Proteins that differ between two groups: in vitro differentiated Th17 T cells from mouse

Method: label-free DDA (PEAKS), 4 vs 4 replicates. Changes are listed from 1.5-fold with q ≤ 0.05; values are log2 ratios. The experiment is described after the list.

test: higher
gene_name	name	log2_ratio	replicates_agreeing
Gzmb	Granzyme B(G,H)	+5.0	4/4
Crabp2	Cellular retinoic acid-binding protein 2	+2.1	4/4
Stat4	Signal transducer and activator of transcription 4	+2.1	4/4
Ncoa3	Nuclear receptor coactivator 3	+1.9	4/4
Gid8	Glucose-induced degradation protein 8 homolog	+1.9	3/3
Ddx10	Probable ATP-dependent RNA helicase DDX10	+1.9	4/4
Cdk1	Cyclin-dependent kinase 1	+1.8	4/4
Mcmbp	Mini-chromosome maintenance complex-binding protein	+1.8	4/4
Igf2bp3	Insulin-like growth factor 2 mRNA-binding protein 3	+1.8	4/4
Tgtp1	T-cell-specific guanine nucleotide triphosphate-binding protein 1	+1.6	4/4
Igf2bp2	Insulin-like growth factor 2 mRNA-binding protein 2	+1.4	4/4
Tfip11	Tuftelin-interacting protein 11	+1.4	4/4
Lag3	Lymphocyte activation gene 3 protein	+1.4	4/4
H2-T23	H-2 class I histocompatibility antigen, D-37 alpha chain	+1.3	4/4
Hat1	Histone acetyltransferase type B catalytic subunit	+1.2	4/4
Zbp1	Z-DNA-binding protein 1	+1.1	4/4
Rap2c	Ras-related protein Rap-2c	+1.1	4/4
Erap1	Endoplasmic reticulum aminopeptidase 1	+1.1	4/4
Abcf3	ATP-binding cassette sub-family F member 3	+1.1	4/4
Rap2b	Ras-related protein Rap-2b	+1.0	4/4
Ptges3	Prostaglandin E synthase 3	+1.0	4/4
Ass1	Argininosuccinate synthase	+1.0	4/4
Sh2d1a	SH2 domain-containing protein 1A	+0.9	4/4
Lcp2	Lymphocyte cytosolic protein 2	+0.9	4/4
Eed	Polycomb protein EED	+0.9	4/4
Timm50	Mitochondrial import inner membrane translocase subunit TIM50	+0.9	4/4
Tes	Testin	+0.8	4/4
Psmb10	Proteasome subunit beta type-10	+0.8	4/4
Bccip	BRCA2 and CDKN1A-interacting protein	+0.8	4/4
Nle1	Notchless protein homolog 1	+0.8	4/4
Kpna2	Importin subunit alpha-1	+0.8	4/4
Wipf1	WAS/WASL-interacting protein family member 1	+0.7	4/4
Sting1	Stimulator of interferon genes protein	+0.7	4/4
Rap1b	Ras-related protein Rap-1b	+0.6	4/4
Tap1	Antigen peptide transporter 1	+0.6	4/4
Pes1	Pescadillo homolog	+0.6	4/4
Dnmt1	DNA (cytosine-5)-methyltransferase 1	+0.6	4/4

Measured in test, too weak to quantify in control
symbol	protein	replicates_detected
Lsm3	U6 snRNA-associated Sm-like protein LSm3	4/4

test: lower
symbol	protein_name	log2_ratio	replicates_agreeing
Vwa5a	von Willebrand factor A domain-containing protein 5A	-2.9	4/4
Dpp4	Dipeptidyl peptidase 4	-2.8	3/3
Atp2b4	Plasma membrane calcium-transporting ATPase 4	-2.5	4/4
Npepl1	Probable aminopeptidase NPEPL1	-2.5	4/4
Plekho2	Pleckstrin homology domain-containing family O member 2	-2.5	2/2
Stom	Stomatin	-2.4	4/4
Zc3h4	Zinc finger CCCH domain-containing protein 4	-2.3	4/4
Itga3	Integrin alpha-3	-2.3	4/4
Ecm1	Extracellular matrix protein 1	-2.3	3/3
Flot1	Flotillin-1	-2.2	3/3
Pde6d	Retinal rod rhodopsin-sensitive cGMP 3',5'-cyclic phosphodiesterase subunit delta	-2.1	4/4
Sdf4	45 kDa calcium-binding protein	-2.0	2/2
Gatm	Glycine amidinotransferase, mitochondrial	-2.0	4/4
Espn	Espin	-1.8	4/4
Dgat1	Diacylglycerol O-acyltransferase 1	-1.8	4/4
Ermn	Ermin	-1.8	4/4
Akr1b8	Aldose reductase-related protein 2	-1.7	3/3
Satb2	DNA-binding protein SATB2	-1.6	4/4
Glg1	Golgi apparatus protein 1	-1.6	4/4
Gsr	Glutathione reductase, mitochondrial	-1.6	4/4
Pygl	Glycogen phosphorylase, liver form	-1.5	4/4
Gss	Glutathione synthetase	-1.4	2/2
Casp6	Caspase-6	-1.4	4/4
Tpp1	Tripeptidyl-peptidase 1	-1.3	4/4
Ide	Insulin-degrading enzyme	-1.3	4/4
Stx7	Syntaxin-7	-1.3	4/4
Pc	Pyruvate carboxylase, mitochondrial	-1.3	4/4
Nmes1	Normal mucosa of esophagus-specific gene 1 protein	-1.2	4/4
Impa2	Inositol monophosphatase 2	-1.2	4/4
Itgb1	Integrin beta-1	-1.1	4/4
Ndrg1	Protein NDRG1	-1.1	4/4
Gbe1	1,4-alpha-glucan-branching enzyme	-1.0	4/4
Tecpr1	Tectonin beta-propeller repeat-containing protein 1	-1.0	4/4
Mvp	Major vault protein	-1.0	4/4
Birc6	Dual E2 ubiquitin-conjugating enzyme/E3 ubiquitin-protein ligase BIRC6	-1.0	4/4
Mvd	Diphosphomevalonate decarboxylase	-1.0	4/4
Ube2o	(E3-independent) E2 ubiquitin-conjugating enzyme UBE2O	-0.9	4/4
Selenbp2	Selenium-binding protein 2	-0.9	4/4
Aldoc	Fructose-bisphosphate aldolase C	-0.9	4/4
Gdi1	Rab GDP dissociation inhibitor alpha	-0.9	4/4
Selenbp1	Methanethiol oxidase	-0.9	4/4
Mical1	[F-actin]-monooxygenase MICAL1	-0.8	4/4
Lsp1	Lymphocyte-specific protein 1	-0.8	4/4
Nsf	Vesicle-fusing ATPase	-0.8	4/4
Gmfg	Glia maturation factor gamma	-0.8	4/4
Glipr2	Golgi-associated plant pathogenesis-related protein 1	-0.8	4/4
Malt1	Mucosa-associated lymphoid tissue lymphoma translocation protein 1 homolog	-0.8	4/4
Gstt2	Glutathione S-transferase theta-2	-0.8	4/4
Ptbp3	Polypyrimidine tract-binding protein 3	-0.8	4/4
Anxa11	Annexin A11	-0.7	4/4
Emb	Embigin	-0.7	4/4
Slamf1	Signaling lymphocytic activation molecule	-0.7	4/4
Ripk3	Receptor-interacting serine/threonine-protein kinase 3	-0.7	4/4
Cndp2	Cytosolic non-specific dipeptidase	-0.7	4/4
Sash3	SAM and SH3 domain-containing protein 3	-0.7	4/4
Cth	Cystathionine gamma-lyase	-0.7	4/4
Pycard	Apoptosis-associated speck-like protein containing a CARD	-0.7	4/4
Hsd17b10	3-hydroxyacyl-CoA dehydrogenase type-2	-0.6	4/4
Flna	Filamin-A	-0.6	4/4
Themis	Protein THEMIS	-0.6	4/4

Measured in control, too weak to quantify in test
symbol	protein	replicates_detected
Serpinb5	Serpin B5	4/4

The two groups: Stat3 S727 mutant vs wild type. STAT3 is the transcription factor that relays IL-6 and IL-23 signals and is required for Th17 differentiation. Besides activating phosphorylation at tyrosine 705, STAT3 is phosphorylated at serine 727, which is thought to boost its transcriptional activity. Here, T cells carrying a mutation at serine 727 of STAT3 were differentiated under Th17 conditions in culture and compared with wild-type cells.

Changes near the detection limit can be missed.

Granzyme B rises most, together with STAT4 and LAG3, and several interferon-inducible proteins (Tgtp1, Zbp1, Psmb10, H2-T23, Erap1, STING) are also higher, pointing to a shift toward a Th1- or interferon-like state. Dipeptidyl peptidase 4 (CD26), typically high on Th17 cells, is among the proteins that fall most.